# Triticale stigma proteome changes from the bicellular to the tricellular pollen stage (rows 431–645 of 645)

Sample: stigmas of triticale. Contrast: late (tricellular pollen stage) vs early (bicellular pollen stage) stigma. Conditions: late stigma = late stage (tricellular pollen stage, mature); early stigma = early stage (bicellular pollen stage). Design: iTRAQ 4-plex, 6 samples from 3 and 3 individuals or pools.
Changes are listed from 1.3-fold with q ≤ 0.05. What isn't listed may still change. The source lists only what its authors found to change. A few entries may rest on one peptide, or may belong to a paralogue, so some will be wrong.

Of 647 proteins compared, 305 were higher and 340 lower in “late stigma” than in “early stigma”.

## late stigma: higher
Betaine aldehyde dehydrogenase (TRIUR3_05640) [M7YN64] from Triticum urartu: 1.6×, 6/6 agree; Uncharacterized protein (TRIUR3_32715) [M7Z6H8] from Triticum urartu: 1.6×, 6/6 agree; Uncharacterized protein (W4ZZD8) from Triticum aestivum: 1.6×, 6/6 agree; Uncharacterized protein (W4ZRX7) from Triticum aestivum: 1.6×, 6/6 agree; Uncharacterized protein (W5H9H6) from Triticum aestivum: 1.6×, 6/6 agree; Chitinase 8 (TRIUR3_09601) [M7Y7L1] from Triticum urartu: 1.6×, 6/6 agree; GDSL esterase/lipase (F775_03493) [R7W499] from Aegilops tauschii: 1.6×, 6/6 agree; ADP-ribosylation factor (F775_06549) [M8BFX1] from Aegilops tauschii: 1.6×, 6/6 agree; Uncharacterized protein (W5DRY3) from Triticum aestivum: 1.6×, 6/6 agree; Glutathione transferase (gstu1B) [Q8RW03] from Triticum aestivum: 1.6×, 6/6 agree; Cyclopropane-fatty-acyl-phospholipid synthase (TRIUR3_11929) [M7ZRV5] from Triticum urartu: 1.6×, 6/6 agree; TOM1-like protein 2 (F775_29529) [M8BCK7] from Aegilops tauschii: 1.6×, 6/6 agree; Uncharacterized protein (W5FZT9) from Triticum aestivum: 1.6×, 6/6 agree; Uncharacterized protein (M0UXH1) from Hordeum vulgare: 1.6×, 6/6 agree; Predicted protein (LOC123444528) [F2EKT0] from Hordeum vulgare: 1.6×, 6/6 agree; Predicted protein (LOC123406032) [F2D5T2] from Hordeum vulgare: 1.6×, 6/6 agree; Uncharacterized protein (W5E9M9) from Triticum aestivum: 1.6×, 6/6 agree; Uncharacterized protein (W5A7F4) from Triticum aestivum: 1.6×, 6/6 agree; Chromosome 3B, genomic scaffold, cultivar Chinese Spring (TRAES_3BF082400070CFD_c1) [A0A077RQL2] from Triticum aestivum: 1.6×, 6/6 agree; Universal stress protein A-like protein (F775_32945) [N1QRG0] from Aegilops tauschii: 1.6×, 6/6 agree; Universal stress protein (LC34) [B5UB77] from Hordeum bulbosum: 1.6×, 6/6 agree; VIP1 protein (TRIUR3_27359) [M7ZFE2] from Triticum urartu: 1.6×, 6/6 agree; Uncharacterized protein (W5I4R6) from Triticum aestivum: 1.6×, 6/6 agree; Type 1 non specific lipid transfer protein (ltp9.3d) [Q2PCB9] from Triticum aestivum: 1.6×, 6/6 agree; Pollen-specific protein SF3 (F775_04792) [R7W593] from Aegilops tauschii: 1.6×, 6/6 agree; Uncharacterized protein (W5B9Z4) from Triticum aestivum: 1.6×, 6/6 agree; Non-specific lipid-transfer protein (TRIUR3_18740) [M7YJJ9] from Triticum urartu: 1.6×, 6/6 agree; 14-3-3 domain-containing protein (LOC123426924) [M0X3R2] from Hordeum vulgare: 1.6×, 6/6 agree; Thioredoxin-like protein Clot (LOC123412947) [F2DHB9] from Hordeum vulgare: 1.6×, 6/6 agree; Predicted protein (LOC123400121) [F2DDC9] from Hordeum vulgare: 1.6×, 6/6 agree.
Chloroplast-localized Ptr ToxA-binding protein1 (TaThf1) [Q5YL57] from Triticum aestivum: 1.6×, 6/6 agree; Predicted protein (LOC123448942) [F2D7R2] from Hordeum vulgare: 1.6×, 6/6 agree; Coatomer subunit epsilon (LOC123427630) [F2E4V3] from Hordeum vulgare: 1.6×, 6/6 agree; Glutaredoxin-C8 (TRIUR3_18444) [M7Z534] from Triticum urartu: 1.6×, 6/6 agree; Uncharacterized protein (W5CGG1) from Triticum aestivum: 1.6×, 6/6 agree; Uncharacterized protein (T1NJZ4) from Triticum urartu: 1.6×, 6/6 agree; Putative glutathione S-transferase GSTU1 (TRIUR3_17205) [M7ZJS5] from Triticum urartu: 1.6×, 6/6 agree; Uncharacterized protein (T1NRU8) from Triticum urartu: 1.6×, 6/6 agree; Uncharacterized protein (A0A096USP9) from Triticum aestivum: 1.6×, 6/6 agree; Predicted protein (LOC123410523) [F2DR77] from Hordeum vulgare: 1.6×, 6/6 agree; Uncharacterized protein (TRIUR3_23523) [M7Z8M2] from Triticum urartu: 1.6×, 6/6 agree; Predicted protein (LOC123443698) [F2CRB3] from Hordeum vulgare: 1.6×, 6/6 agree; Heat shock cognate 70 kDa protein 4 (TRIUR3_18140) [M8A8P8] from Triticum urartu: 1.6×, 6/6 agree; NAD(P)-binding domain-containing protein (F775_31621) [M8BPD3] from Aegilops tauschii: 1.6×, 6/6 agree; Golgi apparatus membrane protein TVP23 (LOC123426206) [F2D5X4] from Hordeum vulgare: 1.5×, 6/6 agree; Uncharacterized protein (W5GV06) from Triticum aestivum: 1.5×, 6/6 agree; Carboxypeptidase (W5H3V3) from Triticum aestivum: 1.5×, 6/6 agree; Intracellular protease 1 (TRIUR3_20039) [M7YUM7] from Triticum urartu: 1.5×, 6/6 agree; Uncharacterized protein (W5G1U8) from Triticum aestivum: 1.5×, 6/6 agree; Cysteine synthase (F2DSX3) from Hordeum vulgare: 1.5×, 6/6 agree; Chalcone flavanone isomerase (Chi-B1) [W5FJN1] from Triticum aestivum: 1.5×, 6/6 agree; Uncharacterized protein (W5G8X1) from Triticum aestivum: 1.5×, 6/6 agree; Uncharacterized protein (W5E8M7) from Triticum aestivum: 1.5×, 6/6 agree; Uncharacterized protein (W5DM75) from Triticum aestivum: 1.5×, 6/6 agree; Uncharacterized protein (W4ZQA1) from Triticum aestivum: 1.5×, 6/6 agree; Chromosome 3B, genomic scaffold, cultivar Chinese Spring (TRAES_3BF012800050CFD_c1) [A0A077RZ47] from Triticum aestivum: 1.5×, 6/6 agree; Uncharacterized protein (W5HAX6) from Triticum aestivum: 1.5×, 6/6 agree; GDP-mannose 3,5-epimerase 2 (TRIUR3_30443) [M8AL26] from Triticum urartu: 1.5×, 6/6 agree; Uncharacterized protein (W5ART4) from Triticum aestivum: 1.5×, 6/6 agree; Uncharacterized protein (W5EEN2) from Triticum aestivum: 1.5×, 5/6 agree.
Uncharacterized protein (A0A096ULQ9) from Triticum aestivum: 1.5×, 6/6 agree; Predicted protein (LOC123410978) [F2DE85] from Hordeum vulgare: 1.5×, 6/6 agree; Uncharacterized protein (M0UIJ6) from Hordeum vulgare: 1.5×, 6/6 agree; Predicted protein (F2EAJ7) from Hordeum vulgare: 1.5×, 6/6 agree; Predicted protein (F2DU41) from Hordeum vulgare: 1.5×, 6/6 agree; Uncharacterized protein (M0ULQ1) from Hordeum vulgare: 1.5×, 6/6 agree; Uncharacterized protein (W5DVD3) from Triticum aestivum: 1.5×, 6/6 agree; Uncharacterized protein (W5B873) from Triticum aestivum: 1.5×, 6/6 agree; Trafficking protein particle complex subunit (F2CSY5) from Hordeum vulgare: 1.5×, 6/6 agree; Bowman-Birk type trypsin inhibitor (TRIUR3_08867) [M8A6E3] from Triticum urartu: 1.5×, 6/6 agree; N-carbamoylputrescine amidase (F2CRR8) from Hordeum vulgare: 1.5×, 6/6 agree; Uncharacterized protein (W4ZS47) from Triticum aestivum: 1.5×, 6/6 agree; Uncharacterized protein (W5EBY0) from Triticum aestivum: 1.5×, 6/6 agree; Metacaspase-4 (TRIUR3_05024) [M7ZLI1] from Triticum urartu: 1.5×, 6/6 agree; 4-hydroxy-7-methoxy-3-oxo-3,4-dihydro-2H-1,4-benzoxazin-2-yl glucoside beta-D-glucosidase, chloroplastic (Q9FYS3) from Secale cereale: 1.5×, 6/6 agree; ECPT-type aminoalcoholphosphotransferase (TaAAPT1) [C7G530] from Triticum aestivum: 1.5×, 6/6 agree; Knotted 7 (kn7) [Q717U4] from Hordeum vulgare: 1.5×, 6/6 agree; Mitochondrial carnitine/acylcarnitine carrier-like protein (F775_27843) [R7W3D8] from Aegilops tauschii: 1.5×, 6/6 agree; Non-specific lipid-transfer protein 2G (TRIUR3_25386) [M7ZNW1] from Triticum urartu: 1.5×, 6/6 agree; Calcium-transporting ATPase 1, plasma membrane-type (TRIUR3_19239) [M7ZNL4] from Triticum urartu: 1.5×, 6/6 agree; Aldose 1-epimerase (F775_09135) [M8C2T8] from Aegilops tauschii: 1.5×, 6/6 agree; Hexokinase (LOC123448660) [F2CW03] from Hordeum vulgare: 1.5×, 6/6 agree; 4-aminobutyrate--pyruvate transaminase (LOC123427606) [F2EDT9] from Hordeum vulgare: 1.5×, 6/6 agree; Cysteine protease (HvCP3-31) [B7X948] from Hordeum vulgare: 1.4×, 6/6 agree; Chromosome 3B, genomic scaffold, cultivar Chinese Spring (TRAES_3BF046300160CFD_c1) [W5CTX8] from Triticum aestivum: 1.4×, 6/6 agree; Putative fructose-bisphosphate aldolase 3, chloroplastic (TRIUR3_00501) [M7ZLF5] from Triticum urartu: 1.4×, 6/6 agree; Uncharacterized protein (W5HVL4) from Triticum aestivum: 1.4×, 6/6 agree; Annexin D1 (TRIUR3_03306) [M7YTD3] from Triticum urartu: 1.4×, 6/6 agree; Glucosyltransferase (ScGT) [D5MTF7] from Secale cereale: 1.4×, 6/6 agree; Uncharacterized protein (W5DX03) from Triticum aestivum: 1.4×, 6/6 agree.

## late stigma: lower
Uncharacterized protein (W5HKK1) from Triticum aestivum: 1.6×, 6/6 agree; Uncharacterized protein (W5FMI9) from Triticum aestivum: 1.6×, 6/6 agree; Plectin/eS10 N-terminal domain-containing protein (TRIUR3_27330) from Triticum urartu: 1.6×, 6/6 agree; Uncharacterized protein (W5E9Z8) from Triticum aestivum: 1.6×, 6/6 agree; S-acyltransferase (M0Z7J6) from Hordeum vulgare: 1.6×, 6/6 agree; Uncharacterized protein (W5EDQ8) from Triticum aestivum: 1.6×, 6/6 agree; Uncharacterized protein (W5DQ22) from Triticum aestivum: 1.6×, 6/6 agree; RRM domain-containing protein (TRIUR3_02086) from Triticum urartu: 1.6×, 6/6 agree; Uncharacterized protein (W5EAS3) from Triticum aestivum: 1.6×, 6/6 agree; Uncharacterized protein (W5ERQ6) from Triticum aestivum: 1.6×, 6/6 agree.
Predicted protein (LOC123427127) from Hordeum vulgare: 1.6×, 6/6 agree; Uncharacterized protein (W5AVS8) from Triticum aestivum: 1.6×, 6/6 agree; RNA-binding protein with multiple splicing 2 (TRIUR3_32911) from Triticum urartu: 1.6×, 6/6 agree; Uncharacterized protein (M0UU60) from Hordeum vulgare: 1.6×, 6/6 agree; Protein SET (TRIUR3_27571) from Triticum urartu: 1.6×, 6/6 agree; Aspartokinase (W5FDE7) from Triticum aestivum: 1.6×, 6/6 agree; Peptidyl-prolyl cis-trans isomerase (T1MRA2) from Triticum urartu: 1.6×, 6/6 agree; Predicted protein (F2EGK4) from Hordeum vulgare: 1.6×, 6/6 agree; Uncharacterized protein (W5A398) from Triticum aestivum: 1.6×, 6/6 agree; Uncharacterized protein (W5FKH8) from Triticum aestivum: 1.6×, 6/6 agree.
Chromosome 3B, genomic scaffold, cultivar Chinese Spring (TRAES_3BF001900060CFD_c1) from Triticum aestivum: 1.6×, 6/6 agree; Uncharacterized protein (W5B116) from Triticum aestivum: 1.6×, 6/6 agree; Uncharacterized protein (W5DT24) from Triticum aestivum: 1.6×, 6/6 agree; Putative GMP synthase (Glutamine-hydrolyzing) (F775_27992) from Aegilops tauschii: 1.6×, 6/6 agree; Intron-binding protein aquarius (TRIUR3_19133) from Triticum urartu: 1.6×, 6/6 agree; Uncharacterized protein (W5HR75) from Triticum aestivum: 1.6×, 6/6 agree; Uncharacterized protein (M0ULB2) from Hordeum vulgare: 1.6×, 6/6 agree; Uncharacterized protein (W4ZZJ3) from Triticum aestivum: 1.6×, 6/6 agree; 60S ribosomal protein L27 (F775_27312) from Aegilops tauschii: 1.6×, 6/6 agree; Uncharacterized protein (W5HZD6) from Triticum aestivum: 1.6×, 6/6 agree.
Uncharacterized protein (W5ANX2) from Triticum aestivum: 1.6×, 6/6 agree; NLE domain-containing protein (F775_08226) from Aegilops tauschii: 1.6×, 6/6 agree; Small ubiquitin-related modifier (LOC123445214) from Hordeum vulgare: 1.6×, 6/6 agree; Proliferating cell nuclear antigen (W5GAW5) from Triticum aestivum: 1.6×, 6/6 agree; Chromosome 3B, genomic scaffold, cultivar Chinese Spring (TRAES_3BF119200020CFD_c1) from Triticum aestivum: 1.6×, 6/6 agree; Subtilisin-like protease (TRIUR3_17664) from Triticum urartu: 1.6×, 6/6 agree; Peptidyl-prolyl cis-trans isomerase (W5BCI3) from Triticum aestivum: 1.6×, 6/6 agree; Predicted protein (LOC123444426) from Hordeum vulgare: 1.6×, 6/6 agree; Exocyst component Exo84 C-terminal domain-containing protein (TRIUR3_20044) from Triticum urartu: 1.6×, 6/6 agree; Uncharacterized protein (W5FJ45) from Triticum aestivum: 1.6×, 6/6 agree.
Uncharacterized protein (A0A096UNE6) from Triticum aestivum: 1.5×, 6/6 agree; Uncharacterized protein (W5BJJ3) from Triticum aestivum: 1.5×, 6/6 agree; Uncharacterized protein (W5BD43) from Triticum aestivum: 1.5×, 6/6 agree; 40S ribosomal protein S16 (F2E556) from Hordeum vulgare: 1.5×, 6/6 agree; Transcription-associated protein 1 (F775_07893) from Aegilops tauschii: 1.5×, 6/6 agree; 40S ribosomal protein S16 (F2CQC7) from Hordeum vulgare: 1.5×, 6/6 agree; Glabrous enhancer-binding protein-like DBD domain-containing protein (F775_17297) from Aegilops tauschii: 1.5×, 6/6 agree; Multisubstrate pseudouridine synthase 7 (TRIUR3_10154) from Triticum urartu: 1.5×, 6/6 agree; Uncharacterized protein (W5BHR2) from Triticum aestivum: 1.5×, 6/6 agree; Uncharacterized protein (TRIUR3_16326) from Triticum urartu: 1.5×, 6/6 agree.
Putative glycosyltransferase AGO61 (F775_31539) from Aegilops tauschii: 1.5×, 6/6 agree; D-3-phosphoglycerate dehydrogenase (LOC123428120) from Hordeum vulgare: 1.5×, 6/6 agree; Uncharacterized protein (W5FC49) from Triticum aestivum: 1.5×, 6/6 agree; Flap endonuclease 1 (FEN1) from Triticum aestivum: 1.5×, 6/6 agree; Uncharacterized protein (W5GTA6) from Triticum aestivum: 1.5×, 6/6 agree; DEAD-box ATP-dependent RNA helicase 5 (TRIUR3_24409) from Triticum urartu: 1.5×, 6/6 agree; 60S acidic ribosomal protein P2A (TRIUR3_12893) from Triticum urartu: 1.5×, 6/6 agree; Uncharacterized protein (W4ZQY8) from Triticum aestivum: 1.5×, 6/6 agree; 50S ribosomal protein L24 (F775_27482) from Aegilops tauschii: 1.5×, 6/6 agree; ABC transporter B family member 2 (TRIUR3_04162) from Triticum urartu: 1.5×, 6/6 agree.
Uncharacterized protein (W5FJC7) from Triticum aestivum: 1.5×, 6/6 agree; Uncharacterized protein (W5GE89) from Triticum aestivum: 1.5×, 6/6 agree; Uncharacterized protein (W5H4L3) from Triticum aestivum: 1.5×, 6/6 agree; Sentrin-specific protease 6 (F775_25978) from Aegilops tauschii: 1.5×, 6/6 agree; Uncharacterized protein (W5FH92) from Triticum aestivum: 1.5×, 6/6 agree; Predicted protein (F2D8V0) from Hordeum vulgare: 1.5×, 6/6 agree; Uncharacterized protein (W5GYZ0) from Triticum aestivum: 1.5×, 6/6 agree; Uncharacterized protein (W5FLA8) from Triticum aestivum: 1.5×, 6/6 agree; Hyaluronan/mRNA-binding protein domain-containing protein (TRIUR3_33029) from Triticum urartu: 1.5×, 6/6 agree; Uncharacterized protein (W5G8D3) from Triticum aestivum: 1.5×, 6/6 agree.
Uncharacterized protein (W5FUA1) from Triticum aestivum: 1.5×, 6/6 agree; Uncharacterized protein (W5A8E0) from Triticum aestivum: 1.5×, 6/6 agree; Cell division protein ftsZ-like protein 2-1, chloroplastic (TRIUR3_04235) from Triticum urartu: 1.5×, 6/6 agree; Kinesin-like protein (F775_04963) from Aegilops tauschii: 1.5×, 6/6 agree; Uncharacterized protein (W5FGV1) from Triticum aestivum: 1.5×, 6/6 agree; Uncharacterized protein (W5FGR4) from Triticum aestivum: 1.5×, 6/6 agree; Pyridoxine biosynthesis protein (Q3S861) from Triticum aestivum: 1.5×, 6/6 agree; Uncharacterized protein (A0A096UM65) from Triticum aestivum: 1.5×, 6/6 agree; Ubiquitin carboxyl-terminal hydrolase (W5BI41) from Triticum aestivum: 1.5×, 6/6 agree; Uncharacterized protein (W5DST8) from Triticum aestivum: 1.5×, 6/6 agree.
Uncharacterized protein (W5E7K7) from Triticum aestivum: 1.5×, 6/6 agree; Chromosome 3B, genomic scaffold, cultivar Chinese Spring (TRAES_3BF068900080CFD_c1) from Triticum aestivum: 1.5×, 6/6 agree; Chromosome 3B, genomic scaffold, cultivar Chinese Spring (TRAES_3BF048200060CFD_c1) from Triticum aestivum: 1.5×, 6/6 agree; Uncharacterized protein (W5GP39) from Triticum aestivum: 1.5×, 6/6 agree; Uncharacterized protein (W5ECZ7) from Triticum aestivum: 1.5×, 6/6 agree; Interferon-induced guanylate-binding protein 2 (F775_03773) from Aegilops tauschii: 1.5×, 6/6 agree; Chromosome 3B, genomic scaffold, cultivar Chinese Spring (TRAES_3BF016200170CFD_c1) from Triticum aestivum: 1.5×, 6/6 agree; Glutamate decarboxylase (F775_27382) from Aegilops tauschii: 1.5×, 6/6 agree; Uncharacterized protein (W5FB09) from Triticum aestivum: 1.5×, 6/6 agree; Heterogeneous nuclear ribonucleoprotein Q (F775_27218) from Aegilops tauschii: 1.5×, 6/6 agree.
Serine/threonine kinase (STK1) from Triticum aestivum: 1.5×, 6/6 agree; 40S ribosomal protein S25 (F2CW48) from Hordeum vulgare: 1.5×, 6/6 agree; Transcription elongation factor SPT6 (TRIUR3_21708) from Triticum urartu: 1.5×, 6/6 agree; 60S ribosomal protein L35a-3 (TRIUR3_12872) from Triticum urartu: 1.5×, 6/6 agree; Uncharacterized protein (W4ZSH6) from Triticum aestivum: 1.5×, 6/6 agree; Uncharacterized protein (W5A386) from Triticum aestivum: 1.5×, 6/6 agree; Clustered mitochondria protein homolog (W5G8W1) from Triticum aestivum: 1.5×, 6/6 agree; Uncharacterized protein (W5E8E2) from Triticum aestivum: 1.5×, 6/6 agree; Uncharacterized protein (W5BDY3) from Triticum aestivum: 1.5×, 5/6 agree; Uncharacterized protein (W5F4Q3) from Triticum aestivum: 1.5×, 6/6 agree.
Uncharacterized protein (M0X5E7) from Hordeum vulgare: 1.5×, 6/6 agree; Predicted protein (F2E4G4) from Hordeum vulgare: 1.5×, 6/6 agree; DM2 domain-containing protein (F775_26503) from Aegilops tauschii: 1.5×, 6/6 agree; Uncharacterized protein (M0VU62) from Hordeum vulgare: 1.5×, 6/6 agree; Uncharacterized protein (T1MPA3) from Triticum urartu: 1.5×, 6/6 agree; Uncharacterized protein (W5F9X7) from Triticum aestivum: 1.5×, 6/6 agree; ABC transporter B family member 2 (F775_11076) from Aegilops tauschii: 1.5×, 6/6 agree; threonine synthase (LOC123444170) from Hordeum vulgare: 1.5×, 6/6 agree; Chromosome 3B, genomic scaffold, cultivar Chinese Spring (TRAES_3BF115300090CFD_c1) from Triticum aestivum: 1.5×, 6/6 agree; Predicted protein (LOC123405501) from Hordeum vulgare: 1.5×, 6/6 agree.
Sister chromatid cohesion protein PDS5-like protein B (TRIUR3_13945) from Triticum urartu: 1.5×, 6/6 agree; Zinc finger protein VAR3, chloroplastic (TRIUR3_04327) from Triticum urartu: 1.5×, 6/6 agree; Uncharacterized protein (M0XW49) from Hordeum vulgare: 1.5×, 6/6 agree; Predicted protein (LOC123442507) from Hordeum vulgare: 1.5×, 6/6 agree; PHD finger protein (F775_28274) from Aegilops tauschii: 1.5×, 6/6 agree; Uncharacterized protein (W5A786) from Triticum aestivum: 1.5×, 6/6 agree; Uncharacterized protein (W5GSN4) from Triticum aestivum: 1.5×, 6/6 agree; Uncharacterized protein (W5HW67) from Triticum aestivum: 1.5×, 6/6 agree; GMP synthase (Glutamine-hydrolyzing) (F775_13768) from Aegilops tauschii: 1.5×, 6/6 agree; Ubiquitin-ribosomal protein eS31z fusion protein (MUB1) from Hordeum vulgare: 1.5×, 6/6 agree.
Uncharacterized protein (W5EDW6) from Triticum aestivum: 1.5×, 6/6 agree; Uncharacterized protein (T1MJN5) from Triticum urartu: 1.5×, 6/6 agree; Chromosome 3B, genomic scaffold, cultivar Chinese Spring (TRAES_3BF002300060CFD_c1) from Triticum aestivum: 1.4×, 6/6 agree; Virilizer N-terminal domain-containing protein (TRIUR3_23097) from Triticum urartu: 1.4×, 5/6 agree; Uncharacterized protein (W5I4V9) from Triticum aestivum: 1.4×, 5/6 agree.